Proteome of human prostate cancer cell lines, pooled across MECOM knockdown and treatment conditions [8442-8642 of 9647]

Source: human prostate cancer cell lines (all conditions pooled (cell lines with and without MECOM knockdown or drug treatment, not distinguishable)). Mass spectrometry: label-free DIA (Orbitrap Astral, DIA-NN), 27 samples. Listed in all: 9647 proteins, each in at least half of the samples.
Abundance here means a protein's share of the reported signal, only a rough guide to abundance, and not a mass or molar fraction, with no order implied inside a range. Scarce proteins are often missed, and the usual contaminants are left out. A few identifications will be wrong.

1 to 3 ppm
ABHD15 (Protein ABHD15) [Q6UXT9]; ABHD18 (Protein ABHD18) [Q0P651]; AKAP7 (A-kinase anchor protein 7 isoform gamma) [Q9P0M2]; AKIP1 (A-kinase-interacting protein 1) [Q9NQ31]; ALKBH2 (DNA oxidative demethylase ALKBH2) [Q6NS38]; AMOTL2 (Angiomotin-like protein 2) [Q9Y2J4]; APLF (Aprataxin and PNK-like factor) [Q8IW19]; AREL1 (Apoptosis-resistant E3 ubiquitin protein ligase 1) [O15033]; ASB7 (Ankyrin repeat and SOCS box protein 7) [Q9H672]; ASB8 (Ankyrin repeat and SOCS box protein 8) [Q9H765]; ASNSD1 (Asparagine synthetase domain-containing protein 1) [Q9NWL6]; ATG14 (Beclin 1-associated autophagy-related key regulator) [Q6ZNE5]; AZI2 (5-azacytidine-induced protein 2) [Q9H6S1]; B4GALT2 (Beta-1,4-galactosyltransferase 2) [O60909]; BICDL2 (BICD family-like cargo adapter 2) [A1A5D9]; BLZF1 (Golgin-45) [Q9H2G9]; BTBD8 (BTB/POZ domain-containing protein 8) [Q5XKL5]; C1orf53 (Uncharacterized protein C1orf53) [Q5VUE5]; CARD8 (Caspase recruitment domain-containing protein 8) [Q9Y2G2]; CAVIN1 (Caveolae-associated protein 1) [Q6NZI2]; CCDC28B (Coiled-coil domain-containing protein 28B) [Q9BUN5]; CCDC61 (Centrosomal protein CCDC61) [Q9Y6R9]; CCN1 (CCN family member 1) [O00622].
CELSR1 (Cadherin EGF LAG seven-pass G-type receptor 1) [Q9NYQ6]; CES3 (Carboxylesterase 3) [Q6UWW8]; CHD5 (Chromodomain-helicase-DNA-binding protein 5) [Q8TDI0]; CHIC2 (Cysteine-rich hydrophobic domain-containing protein 2) [Q9UKJ5]; CHST12 (Carbohydrate sulfotransferase 12) [Q9NRB3]; CLUAP1 (Clusterin-associated protein 1) [Q96AJ1]; CNTNAP3 (Contactin-associated protein-like 3) [Q9BZ76]; CPS1 (Carbamoyl-phosphate synthase [ammonia], mitochondrial) [P31327]; CTC1 (CST complex subunit CTC1) [Q2NKJ3]; CTDSP2 (Carboxy-terminal domain RNA polymerase II polypeptide A small phosphatase 2) [O14595]; DALRD3 (DALR anticodon-binding domain-containing protein 3) [Q5D0E6]; DCLRE1A (DNA cross-link repair 1A protein) [Q6PJP8]; DEF8 (Differentially expressed in FDCP 8 homolog) [Q6ZN54]; DENND5A (DENN domain-containing protein 5A) [Q6IQ26]; DGKD (Diacylglycerol kinase delta) [Q16760]; DLX6 (Homeobox protein DLX-6) [P56179]; DSEL (Dermatan-sulfate epimerase-like protein) [Q8IZU8]; DUSP22 (Dual specificity protein phosphatase 22) [Q9NRW4]; DYNC2LI1 (Cytoplasmic dynein 2 light intermediate chain 1) [Q8TCX1]; DZIP3 (E3 ubiquitin-protein ligase DZIP3) [Q86Y13]; E2F1 (Transcription factor E2F1) [Q01094]; EDEM1 (ER degradation-enhancing alpha-mannosidase-like protein 1) [Q92611]; EEIG1 (Early estrogen-induced gene 1 protein) [Q5T9C2].
ELFN1 (Protein ELFN1) [P0C7U0]; ELL2 (RNA polymerase II elongation factor ELL2) [O00472]; EOLA1/EOLA2 (Protein EOLA1) [Q8TE69]; EPHA1 (Ephrin type-A receptor 1) [P21709]; EPOP (Elongin BC and Polycomb repressive complex 2-associated protein) [A6NHQ4]; EXO5 (Exonuclease V) [Q9H790]; EXT1 (Exostosin-1) [Q16394]; EZH1 (Histone-lysine N-methyltransferase EZH1) [Q92800]; FAM13A (Protein FAM13A) [O94988]; FAM219B (Protein FAM219B) [Q5XKK7]; FAM89A (Protein FAM89A) [Q96GI7]; FANCM (Fanconi anemia group M protein) [Q8IYD8]; FBXO44 (F-box only protein 44) [Q9H4M3]; FBXW2 (F-box/WD repeat-containing protein 2) [Q9UKT8]; FER (Tyrosine-protein kinase Fer) [P16591]; FLRT2 (Leucine-rich repeat transmembrane protein FLRT2) [O43155]; FMNL2 (Formin-like protein 2) [Q96PY5]; FOXN3 (Forkhead box protein N3) [O00409]; FOXO1 (Forkhead box protein O1) [Q12778]; FZD1 (Frizzled-1) [Q9UP38]; FZD3 (Frizzled-3) [Q9NPG1]; GAL (Galanin peptides) [P22466]; GAREM1 (GRB2-associated and regulator of MAPK protein 1) [Q9H706].
GKAP1 (G kinase-anchoring protein 1) [Q5VSY0]; HMGA2 (High mobility group protein HMGI-C) [P52926]; HMGXB3 (HMG domain-containing protein 3) [Q12766]; ID1 (DNA-binding protein inhibitor ID-1) [P41134]; IER2 (Immediate early response gene 2 protein) [Q9BTL4]; ITGB3BP (Centromere protein R) [Q13352]; JRK (Jerky protein homolog) [O75564]; KCTD17 (BTB/POZ domain-containing protein KCTD17) [Q8N5Z5]; KLHL15 (Kelch-like protein 15) [Q96M94]; LRP11 (Low-density lipoprotein receptor-related protein 11) [Q86VZ4]; LRP5 (Low-density lipoprotein receptor-related protein 5) [O75197]; MAGEF1 (Melanoma-associated antigen F1) [Q9HAY2]; MAP3K11 (Mitogen-activated protein kinase kinase kinase 11) [Q16584]; MAP3K12 (Mitogen-activated protein kinase kinase kinase 12) [Q12852]; MAPK8IP2 (C-Jun-amino-terminal kinase-interacting protein 2) [Q13387]; MAPK8IP3 (C-Jun-amino-terminal kinase-interacting protein 3) [Q9UPT6]; MAPKBP1 (Mitogen-activated protein kinase-binding protein 1) [O60336]; MDFIC (MyoD family inhibitor domain-containing protein) [Q9P1T7]; MFSD12 (Major facilitator superfamily domain-containing protein 12) [Q6NUT3]; MFSD8 (Major facilitator superfamily domain-containing protein 8) [Q8NHS3]; MICB (MHC class I polypeptide-related sequence B) [Q29980]; MID2 (Probable E3 ubiquitin-protein ligase MID2) [Q9UJV3]; MIF4GD (MIF4G domain-containing protein) [A9UHW6].
MLXIPL (Carbohydrate-responsive element-binding protein) [Q9NP71]; MPHOSPH9 (M-phase phosphoprotein 9) [Q99550]; MTERF2 (Transcription termination factor 2, mitochondrial) [Q49AM1]; MTHFD2L (Bifunctional methylenetetrahydrofolate dehydrogenase/cyclohydrolase 2, mitochondrial) [Q9H903]; MTURN (Maturin) [Q8N3F0]; MYBL2 (Myb-related protein B) [P10244]; MYO9A (Unconventional myosin-IXa) [B2RTY4]; NAALADL2 (Inactive N-acetylated-alpha-linked acidic dipeptidase-like protein 2) [Q58DX5]; NAPB (Beta-soluble NSF attachment protein) [Q9H115]; NDFIP2 (NEDD4 family-interacting protein 2) [Q9NV92]; NEBL (Nebulette) [O76041]; NFATC1 (Nuclear factor of activated T-cells, cytoplasmic 1) [O95644]; NIPA1 (Magnesium transporter NIPA1) [Q7RTP0]; NR2F1 (COUP transcription factor 1) [P10589]; NXPH4 (Neurexophilin-4) [O95158]; OGG1 (N-glycosylase/DNA lyase) [O15527]; PCGF5 (Polycomb group RING finger protein 5) [Q86SE9]; PDLIM3 (PDZ and LIM domain protein 3) [Q53GG5]; PDZRN3 (E3 ubiquitin-protein ligase PDZRN3) [Q9UPQ7]; PLA2G3 (Group 3 secretory phospholipase A2) [Q9NZ20]; PLEK2 (Pleckstrin-2) [Q9NYT0]; PLPP2 (Phospholipid phosphatase 2) [O43688]; PLXNA3 (Plexin-A3) [P51805].
PNMA8A (Paraneoplastic antigen-like protein 8A) [Q86V59]; POLM (DNA-directed DNA/RNA polymerase mu) [Q9NP87]; PTPDC1 (Protein tyrosine phosphatase domain-containing protein 1) [A2A3K4]; PTPN18 (Tyrosine-protein phosphatase non-receptor type 18) [Q99952]; PXYLP1 (2-phosphoxylose phosphatase 1) [Q8TE99]; RAD54L (DNA repair and recombination protein RAD54-like) [Q92698]; RAPGEFL1 (Rap guanine nucleotide exchange factor-like 1) [Q9UHV5]; RCOR2 (REST corepressor 2) [Q8IZ40]; REEP2 (Receptor expression-enhancing protein 2) [Q9BRK0]; REPS2 (RalBP1-associated Eps domain-containing protein 2) [Q8NFH8]; RFWD3 (E3 ubiquitin-protein ligase RFWD3) [Q6PCD5]; RND3 (Rho-related GTP-binding protein RhoE) [P61587]; RNF11 (RING finger protein 11) [Q9Y3C5]; RNF130 (E3 ubiquitin-protein ligase RNF130) [Q86XS8]; RNF170 (E3 ubiquitin-protein ligase RNF170) [Q96K19]; RRAGB (Ras-related GTP-binding protein B) [Q5VZM2]; RTN2 (Reticulon-2) [O75298]; SAMD4A (Protein Smaug homolog 1) [Q9UPU9]; SDC2 (Syndecan-2) [P34741]; SETD6 (N-lysine methyltransferase SETD6) [Q8TBK2]; SH2B2 (SH2B adapter protein 2) [O14492]; SLC25A14 (Brain mitochondrial carrier protein 1) [O95258]; SLC25A39 (Mitochondrial glutathione transporter SLC25A39) [Q9BZJ4].
SLC29A3 (Equilibrative nucleoside transporter 3) [Q9BZD2]; SLC2A4 (Solute carrier family 2, facilitated glucose transporter member 4) [P14672]; SLC38A9 (Neutral amino acid transporter 9) [Q8NBW4]; SLC66A2 (Solute carrier family 66 member 2) [Q8N2U9]; SMIM13 (Small integral membrane protein 13) [P0DJ93]; SOWAHD (Ankyrin repeat domain-containing protein SOWAHD) [A6NJG2]; SOX2 (Transcription factor SOX-2) [P48431]; SPATA2 (Spermatogenesis-associated protein 2) [Q9UM82]; SPATA2L (Spermatogenesis-associated protein 2-like protein) [Q8IUW3]; SPHK1 (Sphingosine kinase 1) [Q9NYA1]; SPRY1 (Protein sprouty homolog 1) [O43609]; SS18L1 (Calcium-responsive transactivator) [O75177]; STARD5 (StAR-related lipid transfer protein 5) [Q9NSY2]; STC2 (Stanniocalcin-2) [O76061]; STK16 (Serine/threonine-protein kinase 16) [O75716]; STXBP5L (Syntaxin-binding protein 5-like) [Q9Y2K9]; TAF1D (TATA box-binding protein-associated factor RNA polymerase I subunit D) [Q9H5J8]; TBC1D12 (TBC1 domain family member 12) [O60347]; TBC1D2 (TBC1 domain family member 2A) [Q9BYX2]; TBC1D31 (TBC1 domain family member 31) [Q96DN5]; TBC1D8B (TBC1 domain family member 8B) [Q0IIM8]; TBX1 (T-box transcription factor TBX1) [O43435]; TCF7L1 (Transcription factor 7-like 1) [Q9HCS4].
TEAD4 (Transcriptional enhancer factor TEF-3) [Q15561]; TEP1 (Telomerase protein component 1) [Q99973]; TEPSIN (AP-4 complex accessory subunit Tepsin) [Q96N21]; TET3 (Methylcytosine dioxygenase TET3) [O43151]; TICAM1 (TIR domain-containing adapter molecule 1) [Q8IUC6]; TIMP2 (Metalloproteinase inhibitor 2) [P16035]; TLE4 (Transducin-like enhancer protein 4) [Q04727]; TMEM185B (Transmembrane protein 185B) [Q9H7F4]; TMEM94 (Transmembrane protein 94) [Q12767]; TOGARAM1 (TOG array regulator of axonemal microtubules protein 1) [Q9Y4F4]; TRAK2 (Trafficking kinesin-binding protein 2) [O60296]; TRIM62 (E3 ubiquitin-protein ligase TRIM62) [Q9BVG3]; TSNARE1 (t-SNARE domain-containing protein 1) [Q96NA8]; TSPAN4 (Tetraspanin-4) [O14817]; UFSP1 (Ufm1-specific protease 1) [Q6NVU6]; ULBP1 (UL16-binding protein 1) [Q9BZM6]; USP35 (Ubiquitin carboxyl-terminal hydrolase 35) [Q9P2H5]; VASN (Vasorin) [Q6EMK4]; VDR (Vitamin D3 receptor) [P11473]; VWA5B2 (von Willebrand factor A domain-containing protein 5B2) [Q8N398]; WDFY2 (WD repeat and FYVE domain-containing protein 2) [Q96P53]; ZBTB17 (Zinc finger and BTB domain-containing protein 17) [Q13105]; ZBTB48 (Zinc finger and BTB domain-containing protein 48) [P10074].
ZBTB5 (Zinc finger and BTB domain-containing protein 5) [O15062]; ZBTB9 (Zinc finger and BTB domain-containing protein 9) [Q96C00]; ZC3H12A (Endoribonuclease ZC3H12A) [Q5D1E8]; ZCCHC2 (Zinc finger CCHC domain-containing protein 2) [Q9C0B9]; ZDHHC7 (Palmitoyltransferase ZDHHC7) [Q9NXF8]; ZDHHC8 (Palmitoyltransferase ZDHHC8) [Q9ULC8]; ZNF101 (Zinc finger protein 101) [Q8IZC7]; ZNF14 (Zinc finger protein 14) [P17017]; ZNF189 (Zinc finger protein 189) [O75820]; ZNF264 (Zinc finger protein 264) [O43296]; ZNF556 (Zinc finger protein 556) [Q9HAH1]; ZNF625 (Zinc finger protein 625) [Q96I27]; ZNF628 (Zinc finger protein 628) [Q5EBL2]; ZNF688 (Zinc finger protein 688) [P0C7X2]; ZNF704 (Zinc finger protein 704) [Q6ZNC4]; ZNF92 (Zinc finger protein 92) [Q03936]; ZSCAN25 (Zinc finger and SCAN domain-containing protein 25) [Q6NSZ9].